## ABC transporter B family member 20 (ABCB20) in Arabidopsis thaliana

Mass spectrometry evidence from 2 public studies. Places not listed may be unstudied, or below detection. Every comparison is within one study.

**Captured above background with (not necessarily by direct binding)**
  streptavidin pull-downs from biotin-treated rhm1-1 mutant seedlings expressing TurboID-YFP-LTI6b vs streptavidin pull-downs from biotin-treated rhm1-1 mutant seedlings without TurboID construct; TurboID-YFP-LTI6b pull-down vs untagged rhm1-1 background: quantified only in LTI6b in rhm1-1 (n=3)
  miniTurbo proximity-labelling pull-downs from Arabidopsis thaliana seedlings; NRL5-miniTurbo pull-down vs promoter-only YFP-miniTurbo, both on control plates: 3.1× (n=6)
  miniTurbo proximity-labelling pull-downs from Arabidopsis thaliana seedlings; NRL5-miniTurbo pull-down vs promoter-only YFP-miniTurbo, both under low water potential: 2× (n=4)
  miniTurbo proximity-labelling pull-downs from Arabidopsis thaliana seedlings; NRL5 P335L-miniTurbo pull-down vs promoter-only YFP-miniTurbo, both on control plates: 2.4× (n=6)